**axo Axotactin, Drosophila melanogaster**

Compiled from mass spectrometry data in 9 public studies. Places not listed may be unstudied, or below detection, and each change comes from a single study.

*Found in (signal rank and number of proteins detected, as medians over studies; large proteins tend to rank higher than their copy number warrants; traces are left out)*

• prepupa: #740 of 6900 (1 study)
• larva: #1600 of 5100 (2 studies, 710 to 2400)
• whole body: #1500 of 3100 (3 studies, 1000 to 1500)
• head: #2600 of 5300 (3 studies, 2000 to 2700)

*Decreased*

• dissected guts of adult female Drosophila melanogaster | P. entomophila infection (16 h) vs uninfected | 1.6x (n=5)
• Drosophila S2R+ cells | Fl(2)d knockdown vs lacZ control knockdown | quantified only in lacZ control (n=4)